## Ventral hippocampal CA1 proteome of home-cage control mice [1-263 of 3693]

Ventral hippocampus was removed from adult C57BL/6J mice and its CA1 field separated from the dentate gyrus and CA3 under a microscope, pooling both hemispheres. These control animals were singly housed and not subjected to cold swim stress. Label-free data-independent mass spectrometry was used to quantify proteins.

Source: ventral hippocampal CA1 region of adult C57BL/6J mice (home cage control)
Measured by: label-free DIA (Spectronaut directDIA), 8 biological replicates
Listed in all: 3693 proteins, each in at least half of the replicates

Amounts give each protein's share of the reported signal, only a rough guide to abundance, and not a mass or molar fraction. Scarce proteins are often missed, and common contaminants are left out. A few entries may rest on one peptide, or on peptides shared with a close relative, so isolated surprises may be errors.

rank,symbol,protein_name,amount (%),seen_in
1,Pkm,Pyruvate kinase PKM,1.7,8/8
2,Atp5f1a,"ATP synthase F(1) complex subunit alpha, mitochondrial",1.7,8/8
3,H4c1,Histone H4,1.7,8/8
4,Gapdh,Glyceraldehyde-3-phosphate dehydrogenase,1.4,8/8
5,Dpysl2,Dihydropyrimidinase-related protein 2,1.3,8/8
6,Mdh2,"Malate dehydrogenase, mitochondrial",1.1,8/8
7,Ywhaz,14-3-3 protein zeta/delta,1,8/8
8,Atp1b1,Sodium/potassium-transporting ATPase subunit beta-1,1,8/8
9,Plp1,Myelin proteolipid protein,0.96,8/8
10,Slc25a4,ADP/ATP translocase 1,0.9,8/8
11,Aldoa,Fructose-bisphosphate aldolase A,0.89,8/8
12,Mbp,Myelin basic protein,0.86,8/8
13,Ckb,Creatine kinase B-type,0.84,8/8
14,Atp5f1b,"ATP synthase F(1) complex catalytic subunit beta, mitochondrial",0.84,8/8
15,Mdh1,"Malate dehydrogenase, cytoplasmic",0.83,8/8
16,Thy1,Thy-1 membrane glycoprotein,0.75,8/8
17,Camk2a,Calcium/calmodulin-dependent protein kinase type II subunit alpha,0.74,8/8
18,Slc1a2,Excitatory amino acid transporter 2,0.71,8/8
19,Hba,Hemoglobin subunit alpha,0.69,8/8
20,Hspa8,Heat shock cognate 71 kDa protein,0.69,8/8
21,Gnao1,Guanine nucleotide-binding protein G(o) subunit alpha,0.69,8/8
22,Atp1a3,Sodium/potassium-transporting ATPase subunit alpha-3,0.67,8/8
23,Cltc,Clathrin heavy chain 1,0.59,8/8
24,Gpm6a,Neuronal membrane glycoprotein M6-a,0.56,8/8
25,Tpi1,Triosephosphate isomerase,0.55,8/8
26,Nsf,Vesicle-fusing ATPase,0.52,8/8
27,Eno2,Gamma-enolase,0.5,8/8
28,Eno1,Alpha-enolase,0.5,8/8
29,Tubb5,Tubulin beta-5 chain,0.48,8/8
30,Vdac1,Non-selective voltage-gated ion channel VDAC1,0.47,8/8
31,Got1,"Aspartate aminotransferase, cytoplasmic",0.46,8/8
32,Mtco2,Cytochrome c oxidase subunit 2,0.46,8/8
33,Gnb1,Guanine nucleotide-binding protein G(I)/G(S)/G(T) subunit beta-1,0.45,8/8
34,Ckmt1,"Creatine kinase U-type, mitochondrial",0.44,8/8
35,Cox4i1,"Cytochrome c oxidase subunit 4 isoform 1, mitochondrial",0.44,8/8
36,Tubb4b,Tubulin beta-4B chain,0.42,8/8
37,Slc25a5,ADP/ATP translocase 2,0.42,8/8
38,Syp,Synaptophysin,0.4,8/8
39,Pdha1,"Pyruvate dehydrogenase E1 component subunit alpha, somatic form, mitochondrial",0.39,8/8
40,Hsp90ab1,Heat shock protein HSP 90-beta,0.39,8/8
41,Aco2,"Aconitate hydratase, mitochondrial",0.39,8/8
42,Cs,"Citrate synthase, mitochondrial",0.39,8/8
43,Got2,"Aspartate aminotransferase, mitochondrial",0.38,8/8
44,Stxbp1,Syntaxin-binding protein 1,0.36,8/8
45,Uchl1,Ubiquitin carboxyl-terminal hydrolase isozyme L1,0.36,8/8
46,Rab3a,Ras-related protein Rab-3A,0.36,8/8
47,Syn2,Synapsin-2,0.35,8/8
48,Pebp1,Phosphatidylethanolamine-binding protein 1,0.33,8/8
49,Syn1,Synapsin-1,0.33,8/8
50,Aldoc,Fructose-bisphosphate aldolase C,0.33,8/8
51,Ldha,L-lactate dehydrogenase A chain,0.31,8/8
52,Tubb2a,Tubulin beta-2A chain,0.31,8/8
53,Pgam1,Phosphoglycerate mutase 1,0.31,8/8
54,Atp5po,"ATP synthase peripheral stalk subunit OSCP, mitochondrial",0.31,8/8
55,Atp1a1,Sodium/potassium-transporting ATPase subunit alpha-1,0.3,8/8
56,Cnp,"2',3'-cyclic-nucleotide 3'-phosphodiesterase",0.29,8/8
57,Slc25a3,Solute carrier family 25 member 3,0.28,8/8
58,Atp6v1a,V-type proton ATPase catalytic subunit A,0.28,8/8
59,Tubb4a,Tubulin beta-4A chain,0.28,8/8
60,Idh3a,"Isocitrate dehydrogenase [NAD] subunit alpha, mitochondrial",0.28,8/8
61,Atp1a2,Sodium/potassium-transporting ATPase subunit alpha-2,0.27,8/8
62,Ywhae,14-3-3 protein epsilon,0.27,8/8
63,Glul,Glutamine synthetase,0.26,8/8
64,Hk1,Hexokinase-1,0.26,8/8
65,Ldhb,L-lactate dehydrogenase B chain,0.26,8/8
66,Prdx5,"Peroxiredoxin-5, mitochondrial",0.26,8/8
67,Slc1a3,Excitatory amino acid transporter 1,0.26,8/8
68,Ggt7,Glutathione hydrolase 7,0.26,8/8
69,Ppia,Peptidyl-prolyl cis-trans isomerase A,0.25,8/8
70,Gnb2,Guanine nucleotide-binding protein G(I)/G(S)/G(T) subunit beta-2,0.25,8/8
71,Hnrnpa2b1,Heterogeneous nuclear ribonucleoproteins A2/B1,0.23,8/8
72,Syngr3,Synaptogyrin-3,0.23,8/8
73,Atp6v1b2,"V-type proton ATPase subunit B, brain isoform",0.22,8/8
74,Tubb1,Tubulin beta-1 chain,0.21,8/8
75,Cycs,"Cytochrome c, somatic",0.21,8/8
76,Uqcrc1,"Cytochrome b-c1 complex subunit 1, mitochondrial",0.21,8/8
77,Crym,Ketimine reductase mu-crystallin,0.21,8/8
78,Pgk1,Phosphoglycerate kinase 1,0.21,8/8
79,Ndufa4,Cytochrome c oxidase subunit NDUFA4,0.21,8/8
80,Atp6v0a1,V-type proton ATPase 116 kDa subunit a 1,0.2,8/8
81,Gpi,Glucose-6-phosphate isomerase,0.2,8/8
82,Hbb-b1,Hemoglobin subunit beta-1,0.2,8/8
83,Pdhb,"Pyruvate dehydrogenase E1 component subunit beta, mitochondrial",0.2,8/8
84,Ncam1,Neural cell adhesion molecule 1,0.19,8/8
85,Prdx6,Peroxiredoxin-6,0.19,8/8
86,Nutf2,Nuclear transport factor 2,0.19,8/8
87,Vdac2,Non-selective voltage-gated ion channel VDAC2,0.19,8/8
88,Crmp1,Dihydropyrimidinase-related protein 1,0.19,8/8
89,Dlat,"Dihydrolipoyllysine-residue acetyltransferase component of pyruvate dehydrogenase complex, mitochondrial",0.19,8/8
90,Sptan1,"Spectrin alpha chain, non-erythrocytic 1",0.19,8/8
91,Glud1,"Glutamate dehydrogenase 1, mitochondrial",0.18,8/8
92,Mif,Macrophage migration inhibitory factor,0.18,8/8
93,Atp6v1e1,V-type proton ATPase subunit E 1,0.18,8/8
94,Cyc1,"Cytochrome c1, heme protein, mitochondrial",0.18,8/8
95,Tubb3,Tubulin beta-3 chain,0.18,8/8
96,Atp6v0d1,V-type proton ATPase subunit d 1,0.18,8/8
97,Hsp90aa1,Heat shock protein HSP 90-alpha,0.18,8/8
98,Ppp3ca,Protein phosphatase 3 catalytic subunit alpha,0.17,8/8
99,Cntn1,Contactin-1,0.17,8/8
100,Dnm1,Dynamin-1,0.17,8/8
101,Pde1a,"Dual specificity calcium/calmodulin-dependent 3',5'-cyclic nucleotide phosphodiesterase 1A",0.17,8/8
102,Map2,Microtubule-associated protein 2,0.17,8/8
103,Kiaa1671,Uncharacterized protein KIAA1671,0.17,8/8
104,Stx1b,Syntaxin-1B,0.17,8/8
105,Atp5f1c,"ATP synthase F(1) complex subunit gamma, mitochondrial",0.17,8/8
106,Vsnl1,Visinin-like protein 1,0.17,8/8
107,Prdx2,Peroxiredoxin-2,0.17,8/8
108,Tubb6,Tubulin beta-6 chain,0.17,8/8
109,Ywhag,14-3-3 protein gamma,0.16,8/8
110,Sptbn1,"Spectrin beta chain, non-erythrocytic 1",0.16,8/8
111,Abat,"4-aminobutyrate aminotransferase, mitochondrial",0.16,8/8
112,Sucla2,"Succinate--CoA ligase [ADP-forming] subunit beta, mitochondrial",0.16,8/8
113,Dld,"Dihydrolipoyl dehydrogenase, mitochondrial",0.16,8/8
114,Ndufs1,"NADH-ubiquinone oxidoreductase 75 kDa subunit, mitochondrial",0.16,8/8
115,Gfap,Glial fibrillary acidic protein,0.16,8/8
116,Gdi1,Rab GDP dissociation inhibitor alpha,0.16,8/8
117,Hnrnpk,Heterogeneous nuclear ribonucleoprotein K,0.16,8/8
118,Basp1,Brain acid soluble protein 1,0.16,8/8
119,Gstm1,Glutathione S-transferase Mu 1,0.15,8/8
120,Cox5b,"Cytochrome c oxidase subunit 5B, mitochondrial",0.15,8/8
121,Slc25a12,"Electrogenic aspartate/glutamate antiporter SLC25A12, mitochondrial",0.15,8/8
122,Sncb,Beta-synuclein,0.15,8/8
123,Atp5me,"ATP synthase F(0) complex subunit e, mitochondrial",0.15,8/8
124,Uba1,Ubiquitin-like modifier-activating enzyme 1,0.15,8/8
125,Syt1,Synaptotagmin-1,0.15,8/8
126,Sod1,Superoxide dismutase [Cu-Zn],0.15,8/8
127,Vcp,Transitional endoplasmic reticulum ATPase,0.15,8/8
128,Hspa9,"Stress-70 protein, mitochondrial",0.14,8/8
129,Lsamp,Limbic system-associated membrane protein,0.14,8/8
130,Slc3a2,Amino acid transporter heavy chain SLC3A2,0.14,8/8
131,Pfn1,Profilin-1,0.13,8/8
132,Prdx1,Peroxiredoxin-1,0.13,8/8
133,Hspd1,"60 kDa heat shock protein, mitochondrial",0.13,8/8
134,Atp5mf,"ATP synthase F(0) complex subunit f, mitochondrial",0.13,8/8
135,Aldh5a1,"Succinate-semialdehyde dehydrogenase, mitochondrial",0.13,8/8
136,Bcan,Brevican core protein,0.13,8/8
137,Sv2a,Synaptic vesicle glycoprotein 2A,0.13,8/8
138,Tppp,Tubulin polymerization-promoting protein,0.13,8/8
139,Mapt,Microtubule-associated protein tau,0.13,8/8
140,Ak1,Adenylate kinase isoenzyme 1,0.13,8/8
141,Pacsin1,Protein kinase C and casein kinase substrate in neurons protein 1,0.13,8/8
142,Ywhaq,14-3-3 protein theta,0.13,8/8
143,Cox6b1,Cytochrome c oxidase subunit 6B1,0.13,8/8
144,Syngr1,Synaptogyrin-1,0.13,8/8
145,H1-4,Histone H1.4,0.13,8/8
146,Ina,Alpha-internexin,0.13,8/8
147,Ywhah,14-3-3 protein eta,0.13,8/8
148,Septin5,Septin-5,0.13,8/8
149,Acat1,"Acetyl-CoA acetyltransferase, mitochondrial",0.12,8/8
150,Cox6c,Cytochrome c oxidase subunit 6C,0.12,8/8
151,Ywhab,14-3-3 protein beta/alpha,0.12,8/8
152,Atp2b1,Plasma membrane calcium-transporting ATPase 1,0.12,8/8
153,Rps2,Small ribosomal subunit protein uS5,0.12,8/8
154,Ap2b1,AP-2 complex subunit beta,0.12,8/8
155,Septin7,Septin-7,0.12,8/8
156,Atp5pd,"ATP synthase peripheral stalk subunit d, mitochondrial",0.12,8/8
157,Ncdn,Neurochondrin,0.12,8/8
158,Sdha,"Succinate dehydrogenase [ubiquinone] flavoprotein subunit, mitochondrial",0.12,8/8
159,Uqcrc2,"Cytochrome b-c1 complex subunit 2, mitochondrial",0.12,8/8
160,Atp5mg,"ATP synthase F(0) complex subunit g, mitochondrial",0.12,8/8
161,Alb,Albumin,0.12,8/8
162,Hspe1,"10 kDa heat shock protein, mitochondrial",0.11,8/8
163,Wdr1,WD repeat-containing protein 1,0.11,8/8
164,Sod2,"Superoxide dismutase [Mn], mitochondrial",0.11,8/8
165,Vdac3,Non-selective voltage-gated ion channel VDAC3,0.11,8/8
166,Ap2a1,AP-2 complex subunit alpha-1,0.11,8/8
167,Map1a,Microtubule-associated protein 1A,0.11,8/8
168,Ube2n,Ubiquitin-conjugating enzyme E2 N,0.11,8/8
169,Gstp1,Glutathione S-transferase P 1,0.11,8/8
170,Ap2m1,AP-2 complex subunit mu,0.11,8/8
171,Cox5a,"Cytochrome c oxidase subunit 5A, mitochondrial",0.11,8/8
172,Napg,Gamma-soluble NSF attachment protein,0.11,8/8
173,Dlst,"Dihydrolipoyllysine-residue succinyltransferase component of 2-oxoglutarate dehydrogenase complex, mitochondrial",0.11,8/8
174,Cfl1,Cofilin-1,0.11,8/8
175,Hint1,Adenosine 5'-monophosphoramidase HINT1,0.11,8/8
176,Snap25,Synaptosomal-associated protein 25,0.11,8/8
177,Prdx3,"Thioredoxin-dependent peroxide reductase, mitochondrial",0.1,8/8
178,Vamp2,Vesicle-associated membrane protein 2,0.1,8/8
179,Tkt,Transketolase,0.1,8/8
180,Calr,Calreticulin,0.1,8/8
181,Sdhb,"Succinate dehydrogenase [ubiquinone] iron-sulfur subunit, mitochondrial",0.1,8/8
182,Phb1,Prohibitin 1,0.1,8/8
183,Ppp3r1,Calcineurin subunit B type 1,0.1,8/8
184,Syt5,Synaptotagmin-5,0.1,8/8
185,Fscn1,Fascin,0.1,8/8
186,Ptprz1,Receptor-type tyrosine-protein phosphatase zeta,0.1,8/8
187,Amph,Amphiphysin,0.1,8/8
188,Slc12a5,Solute carrier family 12 member 5,0.099,8/8
189,Camk2b,Calcium/calmodulin-dependent protein kinase type II subunit beta,0.098,8/8
190,Nptn,Neuroplastin,0.097,8/8
191,Nefl,Neurofilament light polypeptide,0.097,8/8
192,Ttc7b,Tetratricopeptide repeat protein 7B,0.097,8/8
193,Uqcrq,Cytochrome b-c1 complex subunit 8,0.096,8/8
194,Nefm,Neurofilament medium polypeptide,0.095,8/8
195,Capzb,F-actin-capping protein subunit beta,0.095,8/8
196,Pcsk1n,ProSAAS,0.095,8/8
197,Pdia3,Protein disulfide-isomerase A3,0.095,8/8
198,Scamp5,Secretory carrier-associated membrane protein 5,0.094,8/8
199,Arpc1a,Actin-related protein 2/3 complex subunit 1A,0.094,8/8
200,Omg,Oligodendrocyte-myelin glycoprotein,0.094,8/8
201,Ndufa10,"NADH dehydrogenase [ubiquinone] 1 alpha subcomplex subunit 10, mitochondrial",0.094,8/8
202,Idh3g,"Isocitrate dehydrogenase [NAD] subunit gamma 1, mitochondrial",0.093,8/8
203,Prkcg,Protein kinase C gamma type,0.093,8/8
204,Tufm,"Elongation factor Tu, mitochondrial",0.092,8/8
205,Map1b,Microtubule-associated protein 1B,0.092,8/8
206,Map6,Microtubule-associated protein 6,0.092,8/8
207,Tubb2b,Tubulin beta-2B chain,0.091,6/8
208,Cox7a2,"Cytochrome c oxidase subunit 7A2, mitochondrial",0.091,8/8
209,Gda,Guanine deaminase,0.091,8/8
210,Gpd2,"Glycerol-3-phosphate dehydrogenase, mitochondrial",0.091,8/8
211,Uqcrb,Cytochrome b-c1 complex subunit 7,0.09,8/8
212,Sfxn3,Sideroflexin-3,0.089,8/8
213,Arpc3,Actin-related protein 2/3 complex subunit 3,0.088,8/8
214,Add1,Alpha-adducin,0.088,8/8
215,Napb,Beta-soluble NSF attachment protein,0.088,8/8
216,Tnr,Tenascin-R,0.087,8/8
217,Fh,"Fumarate hydratase, mitochondrial",0.087,8/8
218,Mapk1,Mitogen-activated protein kinase 1,0.087,8/8
219,Dynll2,"Dynein light chain 2, cytoplasmic",0.086,8/8
220,Ppp2r1a,Serine/threonine-protein phosphatase 2A 65 kDa regulatory subunit A alpha isoform,0.086,8/8
221,Psap,Prosaposin,0.086,8/8
222,Ogdh,2-oxoglutarate dehydrogenase complex component E1,0.086,8/8
223,Phf24,PHD finger protein 24,0.086,8/8
224,Rtn1,Reticulon-1,0.085,8/8
225,Sh3gl3,Endophilin-A3,0.085,8/8
226,Ndufs3,"NADH dehydrogenase [ubiquinone] iron-sulfur protein 3, mitochondrial",0.084,8/8
227,Pygb,"Glycogen phosphorylase, brain form",0.083,8/8
228,Oxct1,"Succinyl-CoA:3-ketoacid coenzyme A transferase 1, mitochondrial",0.083,8/8
229,Dpysl3,Dihydropyrimidinase-related protein 3,0.083,8/8
230,Ntm,Neurotrimin,0.083,8/8
231,Cd81,CD81 antigen,0.083,8/8
232,Icam5,Intercellular adhesion molecule 5,0.082,8/8
233,Synj1,Synaptojanin-1,0.082,8/8
234,Coro1a,Coronin-1A,0.081,8/8
235,Rac1,Ras-related C3 botulinum toxin substrate 1,0.08,8/8
236,Septin3,Neuronal-specific septin-3,0.08,8/8
237,Actr3,Actin-related protein 3,0.08,8/8
238,Plec,Plectin,0.08,8/8
239,Cct3,T-complex protein 1 subunit gamma,0.079,8/8
240,Pdxp,Chronophin,0.078,8/8
241,Ndufv1,"NADH dehydrogenase [ubiquinone] flavoprotein 1, mitochondrial",0.077,8/8
242,Mtatp8,ATP synthase F(0) complex subunit 8,0.076,8/8
243,Phgdh,D-3-phosphoglycerate dehydrogenase,0.075,8/8
244,Cbr1,Carbonyl reductase [NADPH] 1,0.075,8/8
245,Igsf8,Immunoglobulin superfamily member 8,0.075,8/8
246,Ly6h,Lymphocyte antigen 6H,0.075,8/8
247,Mog,Myelin-oligodendrocyte glycoprotein,0.075,8/8
248,Pura,Transcriptional activator protein Pur-alpha,0.075,8/8
249,Pfn2,Profilin-2,0.074,8/8
250,Slc25a22,Mitochondrial glutamate carrier 1,0.074,8/8
251,Ran,GTP-binding nuclear protein Ran,0.074,8/8
252,Capza2,F-actin-capping protein subunit alpha-2,0.073,8/8
253,Ptges3,Prostaglandin E synthase 3,0.073,8/8
254,Rpl18,Large ribosomal subunit protein eL18,0.072,8/8
255,Clta,Clathrin light chain A,0.072,8/8
256,Ndrg2,Protein NDRG2,0.072,8/8
257,Uqcrfs1,"Cytochrome b-c1 complex subunit Rieske, mitochondrial",0.072,8/8
258,Dpysl4,Dihydropyrimidinase-related protein 4,0.072,8/8
259,Ndufb4,NADH dehydrogenase [ubiquinone] 1 beta subcomplex subunit 4,0.071,8/8
260,Bin1,Myc box-dependent-interacting protein 1,0.071,8/8
261,Camkv,CaM kinase-like vesicle-associated protein,0.071,8/8
262,Ndufa13,NADH dehydrogenase [ubiquinone] 1 alpha subcomplex subunit 13,0.071,8/8
263,Ptprs,Receptor-type tyrosine-protein phosphatase S,0.07,8/8

Glycolytic and mitochondrial energy enzymes such as pyruvate kinase, ATP synthase alpha and GAPDH head this list, with the myelin proteins further down at around 1%. Hemoglobin alpha is fairly high, showing blood retained in the tissue.